jhdm-1 (JmjC domain-containing histone demethylation protein 1), Caenorhabditis elegans [Q95Q98]

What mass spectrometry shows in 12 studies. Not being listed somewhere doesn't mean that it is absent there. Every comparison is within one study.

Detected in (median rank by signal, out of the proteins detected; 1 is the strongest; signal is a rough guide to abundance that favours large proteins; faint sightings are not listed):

  gonad — #1200 of 2500 (1 study)
  whole organism — #2000 of 4800 (2 studies, 1900 to 2200)
  whole animal — #3000 of 5500 (2 studies, 2700 to 3300)
  whole body — #3300 of 5100 (5 studies, 2900 to 3600)
  young adult — #3600 of 5400 (1 study)
  L4 larva — #3900 of 6000 (1 study)

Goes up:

  whole adult C. elegans worms | day 5 vs day 1 of adulthood, wild type | 1.6× (n=4)

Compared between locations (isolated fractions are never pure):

  Caenorhabditis elegans | gonad vs intestine, tissue pooled from five worms | quantified only in gonad, 5 worms (n=4)